## Mus musculus Clec2d C-type lectin domain family 2 member D

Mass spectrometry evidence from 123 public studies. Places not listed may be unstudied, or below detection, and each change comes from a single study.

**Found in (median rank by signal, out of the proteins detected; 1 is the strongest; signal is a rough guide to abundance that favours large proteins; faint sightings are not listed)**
  urine	rank 210 of 580 (3 studies, 140 to 460)
  mast cells	rank 1200 of 6600 (1 study)
  γδT17 cells	rank 1300 of 6100 (1 study)
  liver-recruited macrophages	rank 1600 of 4600 (1 study)
  liver sinusoidal endothelial cells	rank 2000 of 6500 (1 study)
  activated B cells	rank 2500 of 7800 (2 studies, 2200 to 2800)
  brain endothelial cells	rank 2100 of 4900 (4 studies, 1700 to 4400)
  natural killer cells	rank 2000 of 4600 (2 studies, 790 to 3200)
  cortical thymic epithelial cells	rank 1600 of 2900 (1 study)
  pulmonary artery smooth muscle cells	rank 1500 of 2200 (1 study)
  bone marrow pro/pre-B cells	rank 2000 of 4200 (1 study)
  lung neutrophils	rank 2100 of 4200 (1 study)
  3T3-L1 adipocytes	rank 1800 of 3000 (1 study)
  spleen	rank 3000 of 8100 (7 studies, 1800 to 5100)
  spinal cord macrophages	rank 3100 of 8400 (1 study)
  spleen T cells	rank 2000 of 3300 (1 study)
  hepatocytes	rank 2600 of 5300 (2 studies, 1900 to 3300)
  naive CD4+ T cells	rank 2000 of 3100 (1 study)
  T cells	rank 2900 of 6100 (3 studies, 2300 to 3600)
  lung	rank 3400 of 8200 (4 studies, 2400 to 4400)
  CD4+ T cells	rank 3100 of 6600 (8 studies, middle half 1700 to 3600)
  intestinal epithelial cells	rank 3300 of 7300 (1 study)
  splenic red pulp macrophages	rank 3100 of 6400 (1 study)
  femur	rank 3100 of 6200 (1 study)
  CD8+ T cells	rank 3300 of 6800 (10 studies, middle half 2400 to 3500)
  forearm bone	rank 3200 of 6400 (1 study)
  cytotoxic T cells	rank 3300 of 6700 (4 studies, 2800 to 3600)
  calvaria	rank 2800 of 4600 (1 study)
  spleen B cells	rank 3200 of 5900 (2 studies, 3100 to 3400)
  B cells	rank 3500 of 6800 (2 studies, 2600 to 4400)
  subcutaneous adipose tissue	rank 4000 of 8700 (1 study)
  colon epithelial cells	rank 3700 of 7300 (2 studies, 3500 to 3900)
  pelvis	rank 3500 of 6100 (1 study)
  blood myeloid cells	rank 3500 of 6000 (1 study)
  skeletal muscle	rank 3900 of 7500 (2 studies, 3300 to 4500)
  gonadal white adipocytes	rank 4000 of 7600 (1 study)
  thymus	rank 4000 of 7900 (2 studies, 3200 to 4900)
  colon	rank 4300 of 8800 (3 studies, 4000 to 5400)
  colon epithelium (Mus musculus with Citrobacter rodentium)	rank 3600 of 6300 (1 study)
  peritoneal macrophages	rank 3800 of 6800 (1 study)
  visceral adipose tissue	rank 4300 of 8700 (1 study)
  intestine	rank 4100 of 7800 (2 studies, 3800 to 4400)
  cardiomyocytes	rank 3500 of 5500 (1 study)
  lymph node T cells	rank 4000 of 7000 (1 study)
  liver	rank 3900 of 6300 (26 studies, middle half 3200 to 4300)
  brown adipose tissue	rank 4200 of 7000 (2 studies, 3900 to 4400)
  jejunum	rank 4400 of 7600 (2 studies, 2900 to 6000)
  Ba/F3 cells	rank 3900 of 5700 (1 study)
  bone marrow-derived macrophages	rank 4500 of 7200 (2 studies, 4200 to 4800)
  hematopoietic progenitor cells	rank 4300 of 6600 (1 study)
  adipose tissue	rank 4400 of 6500 (1 study)
  Th2 cells	rank 4900 of 7100 (1 study)

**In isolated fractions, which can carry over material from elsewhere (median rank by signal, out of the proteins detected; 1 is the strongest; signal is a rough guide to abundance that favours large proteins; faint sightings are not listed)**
  M1 myeloid leukemia cells, cell surface	rank 160 of 800 (1 study)
  T-cell blasts, T-cell immunological synaptosomes	rank 390 of 3300 (1 study)
  splenic dendritic cells, plasma membrane	rank 270 of 1400 (1 study)
  induced regulatory T cells, cell surface	rank 390 of 2400 (1 study)
  T-cell blasts, exosomes	rank 550 of 3100 (1 study)
  cytotoxic T cells, extracellular vesicles	rank 430 of 1500 (1 study)
  brain microvessels, microvascular fragments	rank 1300 of 9100 (1 study)

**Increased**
  rapamycin vs no rapamycin, both with anti-IgM + anti-CD40 + IL-4 [primary B cells from mouse lymph nodes, activated in culture]: 2.6× (n=3)
  anti-CD40 (40 h) vs naive [B cells purified from lymph nodes of adult C57BL/6 mice]: 1.7× (n=3)
  anti-IgM + anti-CD40 (40 h) vs naive [B cells purified from lymph nodes of adult C57BL/6 mice]: 1.5× (n=3)
  quizartinib (24 h) vs untreated [mouse Ba/F3 cells expressing FLT3-ITD with the insertion in the juxtamembrane domain]: 1.7× (n=4)
  Compound 27 Elovl1 inhibitor (5 days) vs vehicle [cytoplasmic fraction of bone marrow cells from INR leukemic mice co-cultured with bone marrow endothelial cells]: 1.6× (n=3)
  LPS (10 ng/ml, 24 h) vs untreated [bone marrow-derived macrophages differentiated in vitro with M-CSF from C57BL/6J mice]: 2.1× (n=4)
  Mtch2 siRNA knockdown vs control siRNA [mitochondria isolated from immortalized mouse brown adipocytes differentiated in culture]: 1.6× (n=4)
  wild-type Citrobacter rodentium infection vs uninfected [intestinal epithelial cells isolated from the colon of mice]: 1.3× (n=2)
  sepsis-associated acute kidney injury vs sepsis without kidney injury, both 24 h after LPS [kidney of adult male C57BL/6 mice]: 1.9× (n=6)
  liver-specific Uox knockout vs control [kidney of mice with hepatocyte-specific Uox deletion and control mice]: 1.8× (n=6)
  p62 T352A knock-in vs p62 wild type, both with hepatocyte Atg7 knockout [cytoplasmic fraction of livers from 3-month-old C57BL/6 mice]: 2.3×
  poly(I:C) (10 µg/ml, 24 h) vs untrained [macrophages differentiated in culture from mouse Hoxb8 progenitors with M-CSF]: 2.4× (n=4)
  day 21 vs day 7 of osteogenic differentiation [matrix vesicles isolated from extracellular matrix of MC3T3-E1 mouse osteoblast cultures]: 1.6× (n=3)
  CpG vs mock [MutuDC dendritic cell line from mouse]: quantified only in CpG (n=3)
  bafilomycin A1 vs mock [MutuDC dendritic cell line from mouse]: quantified only in BafA1 (n=3)
  rd10 (vehicle-treated) vs normal C57BL/6J [neural retina of mice at postnatal day 18]: quantified only in rd10 vehicle (n=4)
  anoxia vs normoxia, both in soft collagen matrix [NIH 3T3 mouse fibroblasts embedded in 3D collagen type I matrices]: 3.4× (n=3)
  cerulein-induced acute pancreatitis vs sham [pancreas of mice]: 2.4× (n=6)
  4 weeks vs 1 week of age [spleen of C57BL/6J mice]: 2.4× (n=10)

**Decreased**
  activated vs naive [primary B cells from mouse lymph nodes]: 1.5× (n=3)
  LPS plus dexamethasone vs LPS alone (24 h) [bone marrow-derived macrophages differentiated in vitro with M-CSF from C57BL/6J mice]: 2.3× (n=4)
  FOXK1 overexpression vs empty vector, both activated with CD3/CD28 for 48 h [primary CD4+ T cells from mice transduced with a Foxk1 vector vs primary CD4+ T cells from mice transduced with an empty vector]: 1.6× (n=4)
  CD3/CD28 activation for 24 h vs non-stimulated, empty vector [primary CD4+ T cells from mice transduced with an empty vector]: 2.1× (n=4)
  CD3/CD28 activation for 48 h vs non-stimulated, empty vector [primary CD4+ T cells from mice transduced with an empty vector]: 2.4× (n=4)
  CD3/CD28 stimulation for 48 h vs not stimulated, Foxk1 knockout [CD8+ T cells from wild-type mice]: 1.6× (n=4)
  C. rodentium-attached vs non-attached cells, CRM12 infection at 6 dpi [EpCAM+ colonic epithelial cells sorted from distal colon of C57BL/6 mice]: 1.3× (n=3)
  Usp30 knockout vs wild type, IL-2 maintained [in vitro activated cytotoxic T lymphocytes from mouse, maintained in IL-2]: 3.4× (n=4)
  Usp30 knockout vs wild type, both restimulated with anti-CD3 for 4.5 h [in vitro activated cytotoxic T lymphocytes from mouse, maintained in IL-2]: 2.5× (n=4)
  Usp30 knockout vs wild type, both restimulated with anti-CD3 for 4.5 h plus cycloheximide [in vitro activated cytotoxic T lymphocytes from mouse, maintained in IL-2]: 2.5× (n=4)
  CCDC134 knockout vs control sgRen [Hoxb8-immortalized myeloid progenitors from C57BL/6 mice differentiated into macrophages in culture]: 1.5× (n=4)
  anti-THSD7A IgG vs control IgG, in wild-type mice [isolated glomeruli of mice]: 1.6× (n=7)
  advanced NASH (fibrotic) vs normal [liver of mice]: 1.5× (n=8)
  hepatocyte-specific Atg7 knockout vs control [cytoplasmic fraction of livers from 3-month-old C57BL/6 mice]: 2×
  24 h activation with anti-CD3/CD28 vs resting, young mice [naive CD4+ T cells purified from spleens of mice]: quantified only in young naive (n=3)

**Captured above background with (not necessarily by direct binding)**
  lock-HRP conjugate vs unlinked lock and HRP mixture, on pMHC N4 probes [streptavidin pull-downs of biotin-tagged proteins from OT-1 CD8+ T cells on DNA tension probe surfaces presenting pMHC N4]: 4.4× (n=3)

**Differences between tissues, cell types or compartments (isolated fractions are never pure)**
  isolated brain endothelial cells vs full brain tissue [Mus musculus]: quantified only in Brain endothelial cells (n=4)
  TIS vs parental cell lysate [Mus musculus T-cell blasts]: 110× higher (n=3)
  exosomes vs parental cell lysate [Mus musculus T-cell blasts]: 98× higher (n=3)
  TIS vs parental cell lysate [Mus musculus T-cell blasts]: 99× higher (n=3)
  exosomes vs parental cell lysate [Mus musculus T-cell blasts]: 40× higher (n=3)
  thymus vs spleen [Mus musculus]: 2.6× lower (n=3)